LANCL1 – Glutathione S-transferase LANCL1, Macaca mulatta

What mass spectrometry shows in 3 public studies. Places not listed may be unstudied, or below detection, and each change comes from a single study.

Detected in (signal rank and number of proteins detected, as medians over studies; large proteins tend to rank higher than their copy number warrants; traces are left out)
• hippocampus; #190 of 5800 (1 study)
• hypothalamus; #220 of 6100 (1 study)
• supramarginal gyrus; #260 of 6200 (1 study)
• superior temporal gyrus; #270 of 6000 (1 study)
• pituitary gland; #360 of 7200 (1 study)
• frontal pole; #340 of 6000 (1 study)
• aortic arch; #460 of 4800 (1 study)
• ovary; #440 of 4400 (1 study)
• uterus; #490 of 4800 (1 study)
• skin of back; #520 of 5300 (1 study)
• entorhinal cortex; #270 of 1300 (1 study)
• primary visual cortex; #280 of 1200 (1 study)
• facial skin; #480 of 3400 (1 study)
• dorsolateral prefrontal cortex; #280 of 1100 (1 study)
• femoral artery; #500 of 3500 (1 study)
• heart; #510 of 3300 (1 study)
• fallopian tube; #740 of 6400 (1 study)
• lung; #740 of 6200 (1 study)
• skeletal muscle; #440 of 2000 (1 study)
• spleen; #800 of 6400 (1 study)
• ileocecum; #750 of 5300 (1 study)
• femoral vein; #600 of 3300 (1 study)
• cecum; #850 of 6500 (1 study)
• kidney; #830 of 5900 (1 study)
• carotid artery; #760 of 4500 (1 study)
• pancreas; #850 of 5300 (1 study)
• duodenum; #900 of 5900 (1 study)
• thymus; #990 of 6800 (1 study)
• adrenal gland; #1100 of 7100 (1 study)
• stomach; #1100 of 6600 (1 study)
• thyroid gland; #940 of 5000 (1 study)
• liver; #1900 of 4900 (1 study)
• seminal plasma; #1100 of 1600 (1 study)